Transposon Ty1-LR4 Gag polyprotein (TY1A-LR4) in Saccharomyces cerevisiae

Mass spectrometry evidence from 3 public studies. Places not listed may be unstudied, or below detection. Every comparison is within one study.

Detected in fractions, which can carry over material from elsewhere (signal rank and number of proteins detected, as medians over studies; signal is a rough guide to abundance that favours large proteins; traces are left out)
  cultured cells, nucleus: rank 400 of 3400 (1 study)

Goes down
  Saccharomyces cerevisiae cells grown in synthetic complete glucose medium | ups1Δ vs wild type | 1.6× (n=4)

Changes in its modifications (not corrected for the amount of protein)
  S36 phosphorylation (P0C2I8): W303 Saccharomyces cerevisiae cells synchronized in G1 with alpha factor and released | nocodazole mitotic arrest (90 min) vs early S-phase (30 min) after release from G1 | 1.4× higher (n=3)
  T375 phosphorylation (P0C2I8): W303 Saccharomyces cerevisiae cells synchronized in G1 with alpha factor and released | nocodazole mitotic arrest (90 min) vs early S-phase (30 min) after release from G1 | 1.7× lower (n=3)